# Putative prefoldin (C4B63_76g30) in Trypanosoma cruzi

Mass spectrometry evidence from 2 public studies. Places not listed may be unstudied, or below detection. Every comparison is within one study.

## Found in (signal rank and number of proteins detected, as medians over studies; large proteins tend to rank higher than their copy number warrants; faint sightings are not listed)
cultured cells; no. 800 of 3200 (1 study)
cultured cells (Trypanosoma cruzi with Rattus norvegicus); no. 1800 of 3100 (1 study)
trypomastigotes; no. 1500 of 2300 (1 study)

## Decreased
Trypanosoma cruzi Sylvio X10 metacyclic trypomastigotes purified from culture vs Trypanosoma cruzi Sylvio X10 epimastigotes from axenic culture | metacyclic trypomastigotes vs epimastigotes | 2.8-fold (n=4)
Trypanosoma cruzi Sylvio X10 amastigotes purified from infected H9-C2 cardiomyocyte cultures vs Trypanosoma cruzi Sylvio X10 epimastigotes from axenic culture | amastigotes vs epimastigotes | 3.4-fold (n=4)
Trypanosoma cruzi Sylvio X10 cell culture-derived trypomastigotes from infected H9-C2 cardiomyocyte cultures vs Trypanosoma cruzi Sylvio X10 epimastigotes from axenic culture | cell-derived trypomastigotes vs epimastigotes | 1.7-fold (n=4)